**SCO3026 Bifunctional glucose-6-phosphate/mannose-6-phosphate isomerase C-terminal domain-containing protein, Streptomyces coelicolor**

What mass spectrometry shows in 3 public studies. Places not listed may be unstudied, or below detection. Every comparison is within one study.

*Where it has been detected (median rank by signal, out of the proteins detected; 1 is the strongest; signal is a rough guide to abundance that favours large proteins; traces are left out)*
* cultured cells [rank 620 of 2000 (3 studies, 560 to 810)]

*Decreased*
* Streptomyces coelicolor colonies grown on SFM agar; strain 2H1I vs wild type: 1.5-fold (n=3)
* Streptomyces coelicolor colonies grown on SFM agar; strain 9H1A vs wild type: 2-fold (n=3)